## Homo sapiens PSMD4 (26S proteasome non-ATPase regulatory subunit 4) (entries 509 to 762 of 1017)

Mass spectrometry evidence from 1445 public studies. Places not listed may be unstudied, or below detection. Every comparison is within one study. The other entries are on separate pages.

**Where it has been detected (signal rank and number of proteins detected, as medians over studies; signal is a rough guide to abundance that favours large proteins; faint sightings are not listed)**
* OV231 cells; no. 1400 of 7200 (1 study)
* UPMD2 cells; no. 900 of 3200 (1 study)
* gingival crevicular fluid (Homo sapiens with microbial community); no. 800 of 2500 (1 study)
* WI-38 cells; no. 810 of 2500 (1 study)
* GAMG cells; no. 1300 of 7000 (2 studies, 900 to 1800)
* Huh7 cells (Homo sapiens with Poliovirus); no. 680 of 1800 (1 study)
* melanoma; no. 1400 of 7300 (3 studies, 630 to 2800)
* astrocytes; no. 1000 of 4000 (3 studies, 740 to 1300)
* NB4 cells; no. 1100 of 4900 (2 studies, 1100 to 1200)
* OCI-AML3 cells; no. 1100 of 4300 (3 studies, 940 to 1100)
* thymus; no. 900 of 3100 (1 study)
* H4 cells; no. 1200 of 5100 (1 study)
* tonsil; no. 1200 of 5000 (1 study)
* CD8+ T cells; no. 840 of 2600 (3 studies, 510 to 990)
* monocyte-derived macrophages; no. 1000 of 3900 (10 studies, middle half 910 to 1300)
* PC-3 and PC-3M cells; no. 840 of 2600 (1 study)
* medulloblastoma tumor; no. 1500 of 8300 (1 study)
* SCaBER cells; no. 1200 of 5400 (1 study)
* OVCAR-8 cells; no. 1300 of 6000 (3 studies, 910 to 1800)
* hepatic progenitor cells; no. 960 of 3400 (1 study)
* iPSC-derived astrocytes (Homo sapiens with JC polyomavirus); no. 1400 of 7600 (1 study)
* subcutaneous adipose tissue; no. 920 of 3100 (4 studies, 360 to 1200)
* cortical plate; no. 840 of 2600 (1 study)
* middle temporal gyrus; no. 940 of 3200 (1 study)
* pancreatic neuroendocrine neoplasm; no. 1400 of 7000 (1 study)
* NB1 cells; no. 1500 of 8300 (2 studies, 610 to 2400)
* A1847 cells; no. 1100 of 4400 (1 study)
* tumor pericytes; no. 1200 of 5600 (1 study)
* oral squamous cell carcinoma; no. 1100 of 4600 (1 study)
* monocyte-derived dendritic cells; no. 770 of 2100 (1 study)
* MEG-01 cells; no. 1400 of 7300 (2 studies, 960 to 1900)
* HaCaT cells (Homo sapiens with Human alphaherpesvirus 1); no. 1300 of 5800 (1 study)
* SKM-1 cells; no. 1300 of 6000 (1 study)
* heart; no. 1100 of 4200 (3 studies, 360 to 1300)
* iPSC-derived cardioids; no. 1100 of 4600 (1 study)
* liver metastasis; no. 1400 of 7000 (1 study)
* lymph node perfusate; no. 650 of 1500 (1 study)
* HPNE cells; no. 1200 of 4900 (1 study)
* oocytes; no. 740 of 1900 (1 study)
* hepatocyte-like cells; no. 970 of 3300 (1 study)
* iPSC-derived neural stem cells (Homo sapiens with Dengue virus); no. 650 of 1500 (1 study)
* MO3.13 cells; no. 730 of 1800 (4 studies, 440 to 1100)
* HPAF-II cells; no. 1000 of 3800 (2 studies, 660 to 1400)
* iPSC-derived neural stem cells; no. 660 of 1500 (1 study)
* SK-MEL-2 cells; no. 1400 of 6600 (1 study)
* hippocampus; no. 1100 of 4100 (4 studies, 840 to 1900)
* regulatory T cells; no. 950 of 3100 (1 study)
* cervical squamous cell carcinoma cells; no. 1400 of 6300 (1 study)
* dentate gyrus; no. 1200 of 4900 (1 study)
* urinary bladder; no. 1200 of 4600 (1 study)
* breast tumor; no. 1000 of 3700 (8 studies, middle half 750 to 1600)
* H1688 cells; no. 800 of 2200 (1 study)
* esophagus; no. 1000 of 3400 (5 studies, 530 to 2000)
* CD34+ bone marrow cells; no. 1100 of 4100 (1 study)
* SCC-25 cells; no. 980 of 3300 (1 study)
* MDA-MB-435 cells; no. 780 of 2000 (1 study)
* SF188 cells; no. 910 of 2800 (1 study)
* PNT1A cells; no. 1300 of 5300 (1 study)
* cancer-associated fibroblasts; no. 1400 of 6700 (2 studies, 940 to 1900)
* HFE cells; no. 710 of 1700 (1 study)
* SeAx cells; no. 1000 of 3500 (1 study)
* ascending colon; no. 830 of 2300 (1 study)
* differentiated neural progenitor cells; no. 1300 of 5900 (1 study)
* N/TERT-1 keratinocytes; no. 1400 of 6900 (1 study)
* HLE-B3 cells; no. 1200 of 4600 (1 study)
* bone marrow mesenchymal stem cells; no. 1300 of 5500 (2 studies, 970 to 1600)
* HL-60 cells; no. 1200 of 4600 (6 studies, 600 to 1600)
* ChiPS4 cells; no. 1100 of 3900 (1 study)
* UMRC-2 cells; no. 860 of 2400 (1 study)
* TEX cells; no. 1400 of 6800 (1 study)
* pancreatic tumor; no. 1500 of 7600 (3 studies, 1400 to 1800)
* PEO1 cells; no. 1400 of 6300 (1 study)
* ML-2 cells; no. 1300 of 5800 (1 study)
* fibroblasts (Homo sapiens with Murine respirovirus); no. 1500 of 7300 (1 study)
* prostate tumor xenograft; no. 680 of 1500 (1 study)
* BT-549 cells; no. 1400 of 5900 (4 studies, 660 to 2100)
* iPSC-derived endothelial cells; no. 1500 of 6700 (1 study)
* Tig120 fibroblasts; no. 1000 of 3500 (1 study)
* activated CD4+ T cells; no. 1000 of 3400 (1 study)
* Ewing sarcoma xenograft tumors (Homo sapiens with Mus musculus); no. 1300 of 5600 (1 study)
* 92-1 cells; no. 960 of 2900 (1 study)
* conventional CD4+ T cells; no. 970 of 3000 (1 study)
* NUGC cells; no. 850 of 2200 (1 study)
* cultured cancer cells; no. 1600 of 8300 (1 study)
* HD-MB03 cells; no. 1200 of 4300 (2 studies, 1100 to 1200)
* HFFF-TERT fibroblasts (Homo sapiens with Vaccinia virus); no. 1500 of 6900 (2 studies, 1100 to 1900)
* sensorimotor cortex; no. 1000 of 3200 (1 study)
* HFFF-TERT fibroblasts; no. 1500 of 6900 (2 studies, 1100 to 1900)
* tumor interstitial fluid; no. 670 of 1400 (2 studies, 290 to 1000)
* intestinal epithelial cell monolayers; no. 1300 of 5500 (1 study)
* OCI-Ly1 cells; no. 1600 of 7900 (1 study)
* H226 cells; no. 1000 of 3100 (1 study)
* intrahepatic cholangiocarcinoma cell lines; no. 930 of 2700 (1 study)
* monocytes (Homo sapiens with Zika virus); no. 970 of 2800 (1 study)
* HEK293A cells; no. 1200 of 4400 (1 study)
* tear fluid and conjunctival cells; no. 600 of 1100 (1 study)
* CD8+ CAR-T cells; no. 1500 of 6400 (1 study)
* MCF7-TR cells; no. 1000 of 3100 (1 study)
* glioma stem cells; no. 1500 of 7000 (3 studies, 760 to 1600)
* BxPC-3 cells; no. 1100 of 3300 (3 studies, 620 to 1100)
* osteoblasts; no. 1500 of 7100 (1 study)
* honeycomb cyst airway; no. 1100 of 3500 (1 study)
* parietal cortex; no. 1100 of 3700 (1 study)
* acute myeloid leukemia cells; no. 1200 of 4300 (1 study)
* HCC38 cells; no. 570 of 960 (1 study)
* liver; no. 1300 of 4700 (20 studies, middle half 1000 to 1400)
* induced regulatory T cells; no. 1100 of 3500 (1 study)
* SiHa cells; no. 700 of 1400 (1 study)
* ventricular zone; no. 940 of 2600 (1 study)
* bone marrow leukemic blasts; no. 860 of 2200 (1 study)
* foreskin fibroblasts; no. 1000 of 3000 (3 studies, 900 to 2100)
* embryoid bodies; no. 1600 of 7200 (1 study)
* skin tumor; no. 1500 of 6500 (1 study)
* PeTa cells; no. 1100 of 3700 (1 study)
* CD3+ T cells; no. 1000 of 3100 (1 study)
* epidermal keratinocytes; no. 1000 of 2900 (3 studies, 470 to 1800)
* ReN-derived astrocytes; no. 910 of 2300 (1 study)
* LNCaP AI cells; no. 1500 of 6700 (1 study)
* gingival epithelial cells; no. 630 of 1100 (1 study)
* tear fluid; no. 980 of 2700 (6 studies, 830 to 1200)
* cardiac organoids; no. 1300 of 5000 (2 studies, 890 to 1800)
* circulating osteoprogenitor cells; no. 1000 of 2900 (1 study)
* neural retina; no. 540 of 810 (1 study)
* MKN cells; no. 900 of 2200 (1 study)
* iris; no. 1000 of 2800 (1 study)
* T-ALL cells; no. 1300 of 4800 (2 studies, 1200 to 1400)
* urothelial tumor cells; no. 1200 of 3700 (1 study)
* urothelial tumoroids; no. 1200 of 3800 (1 study)
* Huh7 cells (Homo sapiens with Dengue virus); no. 830 of 1800 (1 study)
* occipital cortex; no. 1200 of 3800 (1 study)
* MDA-MB-415 cells; no. 1200 of 4000 (1 study)
* HSC-6 cells; no. 1100 of 3200 (1 study)
* Hs 578T cells; no. 1500 of 5600 (2 studies, 1300 to 1600)
* C-33 A cells; no. 720 of 1400 (1 study)
* temporal cortex; no. 1400 of 4800 (2 studies)
* intestinal organoid monolayers (Homo sapiens with microbial community); no. 1600 of 6300 (1 study)
* thyroid gland; no. 1200 of 4000 (3 studies, 940 to 1700)
* fibroblastic foci; no. 1000 of 2700 (1 study)
* adrenal gland; no. 1600 of 6300 (3 studies, 1200 to 3300)
* umbilical cord blood; no. 930 of 2200 (1 study)
* HepAD38 cells; no. 1300 of 4400 (1 study)
* lung; no. 1200 of 3400 (9 studies, middle half 1000 to 1300)
* urothelial cells; no. 1700 of 7500 (1 study)
* urothelial cells (Homo sapiens with BK polyomavirus); no. 1700 of 7500 (1 study)
* chronic lymphocytic leukemia cells; no. 1200 of 3800 (3 studies, 880 to 1700)
* ileum; no. 1200 of 3500 (1 study)
* low-density neutrophils; no. 1100 of 3200 (1 study)
* KMS-34 cells; no. 1400 of 4700 (1 study)
* RC-K8 cells; no. 1800 of 7800 (1 study)
* mitral valve; no. 1100 of 3000 (1 study)
* pancreatic cancer cells; no. 1600 of 6300 (3 studies, 1300 to 2400)
* breast; no. 1300 of 4200 (4 studies, 650 to 2000)
* hepatocyte spheroids; no. 1200 of 3200 (3 studies, 1000 to 1400)
* hippocampal graft (Homo sapiens with Mus musculus); no. 1800 of 7600 (1 study)
* temporal lobe; no. 1300 of 3800 (1 study)
* left ventricle; no. 1500 of 5000 (5 studies, 980 to 1500)
* femoral artery; no. 1200 of 3600 (1 study)
* kidney; no. 1100 of 3100 (8 studies, middle half 910 to 1300)
* renal proximal tubular epithelial cells; no. 1800 of 7500 (1 study)
* skin; no. 1200 of 3400 (11 studies, middle half 1100 to 1600)
* anterior lens capsule; no. 1500 of 5500 (1 study)
* hepatocytes; no. 1300 of 4100 (7 studies, 1100 to 2700)
* blood neutrophils; no. 1300 of 4100 (5 studies, 780 to 1500)
* HFFF-TERT fibroblasts (Homo sapiens with human cytomegalovirus); no. 1600 of 5800 (1 study)
* endometrium; no. 1300 of 4000 (1 study)
* cultured adipocytes; no. 1600 of 6000 (1 study)
* skeletal muscle; no. 940 of 2000 (16 studies, middle half 770 to 1200)
* transplanted colon organoids; no. 1400 of 4700 (1 study)
* SW1710 cells; no. 1100 of 2500 (1 study)
* placental villi (Homo sapiens with Zika virus); no. 1200 of 3200 (1 study)
* OE33 cells; no. 1400 of 4600 (2 studies, 1100 to 1800)
* A673 cells; no. 1600 of 5900 (2 studies, 980 to 2300)
* placental villi; no. 1200 of 3200 (1 study)
* medulla oblongata; no. 1200 of 2900 (1 study)
* exocrine pancreas; no. 1600 of 5800 (2 studies, 1300 to 2000)
* bone marrow; no. 1300 of 3800 (2 studies, 660 to 2000)
* mature monocyte-derived dendritic cells; no. 1300 of 3800 (1 study)
* LM2 cells; no. 1800 of 7400 (1 study)
* meningioma; no. 1000 of 2100 (1 study)
* ovary; no. 1300 of 3600 (2 studies, 1200 to 1400)
* giant cell tumor of bone cells; no. 1800 of 7000 (1 study)
* diffuse intrinsic pontine glioma cells; no. 1100 of 2600 (1 study)
* RERF-LC-KJ cells; no. 1200 of 3300 (1 study)
* D283 Med cells; no. 2100 of 9600 (1 study)
* renal proximal tubular epithelial cells (Homo sapiens with BK polyomavirus); no. 1900 of 7500 (1 study)
* ME-1 cells; no. 1700 of 5800 (1 study)
* thoracic aorta; no. 1800 of 6800 (1 study)
* osteosarcoma cells; no. 1900 of 7100 (1 study)
* KM12L4a cells; no. 1700 of 5600 (1 study)
* HBLAK cells; no. 1100 of 2400 (1 study)
* Mast97 cells; no. 2100 of 8700 (1 study)
* paraganglioma; no. 1300 of 3500 (1 study)
* aortic valve; no. 1400 of 3800 (1 study)
* retina; no. 1400 of 4100 (2 studies, 1000 to 1800)
* MAST109 cells; no. 2100 of 8700 (1 study)
* ovarian carcinoma; no. 1500 of 4400 (1 study)
* QH cells; no. 1300 of 3500 (1 study)
* Huh7 cells (Homo sapiens with MERS coronavirus); no. 1900 of 6900 (1 study)
* colon; no. 1500 of 4400 (6 studies, 1200 to 2000)
* nasal secretions; no. 850 of 1400 (1 study)
* triple-negative breast cancer cells; no. 1100 of 2300 (1 study)
* premotor cortex; no. 1400 of 3700 (1 study)
* peripheral blood mononuclear cells; no. 1800 of 5900 (5 studies, 550 to 2100)
* left ventricle myocardium; no. 1200 of 2700 (2 studies, 1100 to 1300)
* blood platelets; no. 1300 of 3000 (2 studies, 970 to 1600)
* RH36 cells; no. 1500 of 4300 (1 study)
* high-grade glioma; no. 1400 of 3500 (2 studies, 1300 to 1500)
* BPH1 cells; no. 930 of 1600 (1 study)
* intervertebral disc; no. 870 of 1400 (1 study)
* infrarenal aorta; no. 1100 of 2300 (1 study)
* colon mucosa; no. 1400 of 3700 (4 studies, 1100 to 1800)
* platelets; no. 1400 of 3500 (5 studies, 1200 to 1700)
* THP-1 macrophages (Homo sapiens with Vaccinia virus); no. 2000 of 7200 (1 study)
* epidermis; no. 1100 of 2300 (3 studies, 840 to 1500)
* rectal cancer; no. 1500 of 4000 (1 study)
* brain; no. 1700 of 4900 (4 studies, 1300 to 2000)
* brown adipocytes; no. 1300 of 3100 (1 study)
* exocrine pancreas parenchyma; no. 1800 of 5900 (1 study)
* lung adenocarcinoma cells; no. 2000 of 7100 (2 studies, 850 to 3200)
* HFE145 cells; no. 1200 of 2400 (1 study)
* intervertebral disc (Homo sapiens with Mycobacterium tuberculosis); no. 900 of 1400 (1 study)
* pleura; no. 1800 of 5500 (1 study)
* frontal cortex; no. 1500 of 3700 (5 studies, 900 to 1700)
* KCNR cells; no. 2300 of 8700 (1 study)
* colorectal tumor; no. 1500 of 4000 (5 studies, 1400 to 2400)
* monocyte-derived mature dendritic cells; no. 1500 of 3900 (1 study)
* NCI-H292 cells; no. 1100 of 2000 (1 study)
* kidney cortex; no. 1700 of 4600 (2 studies, 1200 to 2200)
* cerebral cortex; no. 1800 of 5500 (5 studies, 1300 to 3100)
* pancreas; no. 1500 of 3600 (6 studies, 1200 to 2900)
* carotid atherosclerotic plaque; no. 1600 of 4400 (1 study)
* prefrontal cortex; no. 2300 of 8500 (1 study)
* MKN45 cells; no. 1200 of 2400 (1 study)
* glioblastoma stem cells; no. 1400 of 2900 (2 studies, 1100 to 1600)
* olfactory mucosa; no. 1500 of 3300 (1 study)
* HFF-1 cells (Homo sapiens with Monkeypox virus); no. 1400 of 3000 (1 study)
* mature monocyte-derived dendritic cells (Homo sapiens with human herpesvirus 1); no. 1600 of 3800 (1 study)
* muscle-tendon tissue; no. 1400 of 3000 (1 study)
* intracellular in epithelial cells (Pseudomonas aeruginosa with Homo sapiens); no. 1700 of 4200 (1 study)
* right ventricle myocardium; no. 1400 of 2600 (1 study)
* Burkitt lymphoma tumor; no. 1800 of 4900 (1 study)
* macrophages; no. 1600 of 3600 (2 studies, 870 to 2300)
* synovial membrane; no. 2200 of 7000 (1 study)
* OMM2.3 cells; no. 1500 of 3300 (1 study)
* interventricular septum; no. 2000 of 5400 (1 study)
* entorhinal cortex; no. 1900 of 4800 (1 study)
* CA1 region of hippocampus; no. 2000 of 5300 (1 study)
* sputum; no. 1100 of 1800 (1 study)
* monocyte-derived mature dendritic cells (Homo sapiens with Human alphaherpesvirus 1); no. 1700 of 3900 (1 study)
* neutrophils; no. 1500 of 3100 (4 studies, 750 to 1800)
* air-liquid interface bronchial epithelial cultures (Homo sapiens with Rhinovirus C); no. 1200 of 1900 (1 study)
* sonicate fluid; no. 1400 of 2700 (1 study)
* kidney tubulointerstitium; no. 2200 of 6800 (1 study)
* heart left ventricle; no. 1800 of 4300 (4 studies, 950 to 2000)